== Mus musculus Antxr2 (Anthrax toxin receptor 2) ==

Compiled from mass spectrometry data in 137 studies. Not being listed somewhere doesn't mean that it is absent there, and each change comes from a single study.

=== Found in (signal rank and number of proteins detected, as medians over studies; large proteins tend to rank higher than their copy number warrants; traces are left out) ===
• blood plasma [#440 of 960 (7 studies, 270 to 1300)]
• blood serum [#530 of 950 (2 studies, 340 to 710)]
• spinal cord macrophages [#2000 of 8400 (1 study)]
• C2C12 cells [#2000 of 7200 (1 study)]
• KP-1 cells [#1500 of 3600 (1 study)]
• gonadal white adipocytes [#2200 of 7600 (1 study)]
• kidney glomerulus [#2400 of 8800 (1 study)]
• MutuDC cells [#2100 of 6400 (1 study)]
• osteoclasts [#1600 of 3400 (1 study)]
• Hepa 1-6 cells [#2500 of 7800 (1 study)]
• NIH-3T3 cells [#2300 of 6200 (2 studies, 910 to 3600)]
• macrophages [#2200 of 5500 (2 studies, 1100 to 3200)]
• KPK cells [#1800 of 3700 (1 study)]
• synovial fluid [#1300 of 2000 (1 study)]
• mast cells [#2400 of 6600 (1 study)]
• sciatic nerve [#2600 of 7000 (3 studies, 2500 to 2700)]
• cardiomyocytes [#2300 of 5800 (2 studies, 2300 to 2400)]
• bone marrow neutrophils [#2100 of 4100 (2 studies)]
• lung neutrophils [#2200 of 4200 (1 study)]
• muscle stem cells [#2800 of 6900 (1 study)]
• pancreatic cancer cells [#2900 of 7100 (1 study)]
• visceral adipose tissue [#3200 of 8700 (1 study)]
• N9 microglia [#2700 of 6300 (1 study)]
• lymph node fibroblastic reticular cells [#1800 of 2800 (1 study)]
• Hoxb8-derived neutrophils [#2200 of 3900 (1 study)]
• blood myeloid cells [#2700 of 6000 (1 study)]
• NSC-34 cells [#2800 of 6300 (1 study)]
• B16-F10 cells [#3200 of 7400 (1 study)]
• left atrium [#2800 of 5500 (1 study)]
• lung [#3100 of 6800 (8 studies, middle half 1700 to 3700)]
• heart [#2700 of 4900 (11 studies, middle half 2600 to 3100)]
• epididymal white adipose tissue [#3100 of 6200 (3 studies, 2900 to 3600)]
• subcutaneous adipose tissue [#3100 of 6200 (2 studies, 2600 to 3700)]
• left ventricle [#2800 of 4900 (3 studies, 2400 to 3300)]
• Hoxb8-derived macrophages [#2900 of 5100 (2 studies, 2600 to 3200)]
• bone marrow-derived macrophages [#3200 of 6300 (6 studies, 2000 to 3700)]
• aorta [#2800 of 4800 (1 study)]
• small cell lung cancer cells [#3100 of 5700 (1 study)]
• cortical astrocytes [#3300 of 6500 (1 study)]
• right atrium [#3100 of 5500 (2 studies, 2600 to 3600)]
• thoracic aorta [#3800 of 7900 (1 study)]
• preosteoclasts [#3200 of 5600 (1 study)]
• tenocytes [#3400 of 6200 (1 study)]
• right ventricle [#3100 of 4900 (3 studies, 2700 to 3200)]
• colon epithelial cells [#3800 of 7700 (1 study)]
• primary myoblasts [#3400 of 6000 (1 study)]
• cardiac outflow tract [#3500 of 6200 (1 study)]
• bEnd.3 cells [#3300 of 5600 (1 study)]
• peritoneal macrophages [#3700 of 6800 (1 study)]
• LLC cells [#3400 of 5500 (1 study)]
• podocytes [#4000 of 7400 (1 study)]
• embryonic fibroblasts [#3800 of 6800 (10 studies, middle half 3500 to 4400)]
• CD8+ T cells [#4100 of 7700 (1 study)]
• dorsal root ganglion [#4300 of 7900 (3 studies, 2100 to 4500)]
• heart left ventricle [#3500 of 5100 (1 study)]
• adipose tissue [#4000 of 6500 (1 study)]
• jejunum [#4400 of 7600 (2 studies, 3200 to 5600)]
• brown adipose tissue [#4500 of 7900 (1 study)]
• skin fibroblasts [#3800 of 5400 (1 study)]
• lung adenocarcinoma cells [#3800 of 5500 (1 study)]
• ovary [#4000 of 5900 (1 study)]
• colon epithelium (Mus musculus with Citrobacter rodentium) [#4100 of 6300 (1 study)]
• small intestine [#4400 of 6900 (1 study)]
• cultured microglia [#4500 of 7000 (1 study)]
• lung fibroblasts [#4500 of 7100 (1 study)]
• paw skin [#4500 of 6900 (2 studies, 4000 to 5000)]
• colon [#5300 of 8800 (1 study)]
• liver [#4800 of 7000 (1 study)]
• fibroblasts [#5100 of 7900 (1 study)]
• ML-1 cells [#4900 of 7100 (1 study)]
• IMG microglial cells [#5200 of 7700 (2 studies, 4900 to 5400)]
• glomeruli [#6500 of 9700 (1 study)]

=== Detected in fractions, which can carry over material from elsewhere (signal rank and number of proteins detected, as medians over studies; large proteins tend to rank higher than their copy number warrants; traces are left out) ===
• blood serum, LDL [#49 of 400 (1 study)]
• pancreatic cancer cells, cell surface [#140 of 590 (1 study)]
• blood plasma, extracellular vesicles [#230 of 1500 (1 study)]
• blood serum, glycoprotein enrichment [#180 of 600 (1 study)]
• B16-F1R2 cells, extracellular vesicles [#320 of 1500 (1 study)]
• M1 myeloid leukemia cells, cell surface [#280 of 990 (1 study)]
• dermal microvascular endothelial cells, extracellular vesicles [#600 of 3300 (1 study)]
• B16-F1 cells, extracellular vesicles [#420 of 1500 (1 study)]

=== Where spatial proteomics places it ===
• plasma membrane [liver]

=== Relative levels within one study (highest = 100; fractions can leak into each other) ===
• right atrium 100, left atrium 78, right ventricle 50, left ventricle 38
• sciatic nerve 100, paw skin 46, dorsal root ganglion 44, dorsal spinal cord 10

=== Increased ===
• Compound 27 Elovl1 inhibitor (5 days) vs vehicle [cytoplasmic fraction of bone marrow cells from INR leukemic mice co-cultured with bone marrow endothelial cells]: 1.9× (n=3)
• Compound 27 Elovl1 inhibitor (7 days) vs vehicle [membrane fraction of bone marrow cells from INR leukemic mice co-cultured with bone marrow endothelial cells]: 2.1× (n=3)
• CYLD-deficient vs wild-type, day 3 of reprogramming [mouse embryonic fibroblasts and early iPSC colonies during reprogramming with Yamanaka factors]: 1.8× (n=3)
• Elp3 knockout vs control, both DMSO [mouse EPP2 pancreatic cancer cells with doxycycline-induced Cas9]: 2.4× (n=5)
• Ctu1 knockout vs control, both with 50 nM rapamycin [mouse EPP2 pancreatic cancer cells with doxycycline-induced Cas9]: 1.9× (n=5)
• Elp3 knockout vs control, both with 50 nM rapamycin [mouse EPP2 pancreatic cancer cells with doxycycline-induced Cas9]: 2.6× (n=5)
• 50 nM rapamycin (40 h) vs DMSO in Ctu1 knockout cells [mouse EPP2 pancreatic cancer cells with doxycycline-induced Cas9]: 1.6× (n=5)
• Slc33a1 knockout with empty vector vs Slc33a1 cDNA add-back [Slc33a1 knockout KPK mouse lung cancer cells]: 1.5× (n=3)
• hepatocyte Tsc1 knockout with RagA GTP vs wild type [livers of adult female mice after 24 h fasting]: 1.5× (n=4)
• osmotic stress (sucrose 450 mosm/L, 24 h) vs control medium, both mock transfected [mouse embryonic fibroblast (MEF) cells]: 7.2× (n=5)
• osmotic stress (sucrose 450 mosm/L, 24 h) vs control medium, both Bpgm knockdown [mouse embryonic fibroblast (MEF) cells]: 4.8× (n=5)
• bafilomycin A1 vs mock [MutuDC dendritic cell line from mouse]: 1.7× (n=3)
• cerulein-induced acute pancreatitis vs sham [pancreas of mice]: 1.7× (n=6)
• IFN-γ activation vs resting [phagosomes isolated from RAW264.7 mouse macrophages]: quantified only in IFN-γ (n=3)

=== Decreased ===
• activated vs naive [primary B cells from mouse lymph nodes]: quantified only in Naive (n=3)
• anti-CD40 + IL-4 (40 h) vs naive [B cells purified from lymph nodes of adult C57BL/6 mice]: quantified only in naive (n=3)
• anti-IgM (40 h) vs naive [B cells purified from lymph nodes of adult C57BL/6 mice]: quantified only in naive (n=3)
• anti-IgM + anti-CD40 (40 h) vs naive [B cells purified from lymph nodes of adult C57BL/6 mice]: quantified only in naive (n=3)
• anti-IgM + anti-CD40 + IL-4 (40 h) vs naive [B cells purified from lymph nodes of adult C57BL/6 mice]: quantified only in naive (n=3)
• anti-IgM + IL-4 (40 h) vs naive [B cells purified from lymph nodes of adult C57BL/6 mice]: quantified only in naive (n=3)
• 5 days after Trypanosoma brucei brucei infection vs before infection, in haptoglobin-knockout mice [blood plasma of haptoglobin-knockout mice]: 5.7× (n=4)
• 12 days after Trypanosoma brucei brucei infection vs before infection, in control Black mice [blood plasma of C57BL/6 (Black) mice]: 6× (n=3)
• 12 days after Trypanosoma brucei brucei infection vs before infection, in haptoglobin-knockout mice [blood plasma of haptoglobin-knockout mice]: 3.5× (n=3)
• adenine-induced chronic kidney disease vs control diet, both vehicle-treated [blood serum of adult male C57BL/6JCrl mice]: 1.6× (n=5)
• H. pylori gavage (4 weeks) vs water gavage [serum of mice]: 3× (n=6)
• LPS (10 ng/ml, 24 h) vs untreated [bone marrow-derived macrophages differentiated in vitro with M-CSF from C57BL/6J mice]: 2.1× (n=4)
• CD3/CD28 stimulation for 48 h vs not stimulated, Foxk1 knockout [CD8+ T cells from wild-type mice]: 1.5× (n=4)
• oxaliplatin (50 uM, 48 h) vs vehicle [cultured dorsal root ganglion explants of adult wild-type mice]: 1.5× (n=4)
• day 3 vs day 0 of reprogramming, wild-type [mouse embryonic fibroblasts and early iPSC colonies during reprogramming with Yamanaka factors]: 3.5× (n=3)
• day 3 vs day 0 of reprogramming, CYLD-deficient [mouse embryonic fibroblasts and early iPSC colonies during reprogramming with Yamanaka factors]: 2.3× (n=3)
• LPS (24 h) vs untreated, in wild type cells [immortalized adult-derived mouse microglial (IMG) cells]: 1.6× (n=3)
• ethanol vs untreated, in Bbs4 knockout cells [mouse kidney medullary (KM) cells]: quantified only in Bbs4 KO untreated (n=3)
• Neisseria OMVs (50 µg/mL, 24 h) vs PBS [mouse macrophages in culture]: 3.3× (n=3)
• LPS (100 ng/ml, 24 h) vs untrained [macrophages differentiated in culture from mouse Hoxb8 progenitors with M-CSF]: 1.9× (n=4)
• poly(I:C) (10 µg/ml, 24 h) vs untrained [macrophages differentiated in culture from mouse Hoxb8 progenitors with M-CSF]: 2.3× (n=4)
• IL-4 and IL-33 vs untreated [cultured primary mouse mast cells]: 1.6× (n=4)
• IgE, IL-4 and IL-33 vs untreated [cultured primary mouse mast cells]: 2× (n=4)
• RANKL vs no RANKL, both with M-CSF and arginine [preosteoclasts derived from mouse bone marrow cells cultured with M-CSF]: 2× (n=4)

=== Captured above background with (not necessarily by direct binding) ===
• FZD4-BioID pull-down vs GFP-BioID pull-down [streptavidin pull-downs of V5-FZD4-BioID from mouse bEnd.3 brain endothelial cells vs streptavidin pull-downs of GFP-BioID from mouse bEnd.3 brain endothelial cells]: quantified only in FZD4 bait (n=2)
• lock-HRP conjugate vs unlinked lock and HRP mixture, on pMHC N4 probes [streptavidin pull-downs of biotin-tagged proteins from OT-1 CD8+ T cells on DNA tension probe surfaces presenting pMHC N4]: 3.3× (n=3)
• hydroxylamine-treated vs no-hydroxylamine control, untreated cells [acyl-biotin exchange pull-downs from immortalized mouse bone marrow-derived macrophages]: quantified only in untreated HA+ (n=3)
• hydroxylamine-treated vs no-hydroxylamine control, LPS-stimulated cells [acyl-biotin exchange pull-downs from immortalized mouse bone marrow-derived macrophages]: quantified only in LPS HA+ (n=3)

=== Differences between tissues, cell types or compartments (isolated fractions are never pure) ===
• dorsal spinal cord vs dorsal root ganglia [Mus musculus]: 4.2× lower (n=6)
• villi vs crypts, both pair-fed [Mus musculus]: 1.7× higher (n=7)
• left atrium vs left ventricle [heart tissue of mice]: 2× higher (n=3)
• lung vs liver, ZT10 [Mus musculus nuclear extract]: quantified only in Lung ZT10 (n=3)
• right atrium vs right ventricle [heart tissue of mice]: 1.7× higher (n=3)

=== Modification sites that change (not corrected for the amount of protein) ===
• Y380 phosphotyrosine (Q6DFX2): Fgfr2 lacking exon 18 vs full-length Fgfr2 [mouse NMuMG mammary epithelial cells stably expressing the indicated construct]: 1.6× higher (n=3)
• Y381 phosphotyrosine (Q6DFX2): Fgfr2 lacking exon 18 vs full-length Fgfr2 [mouse NMuMG mammary epithelial cells stably expressing the indicated construct]: 1.6× higher (n=3)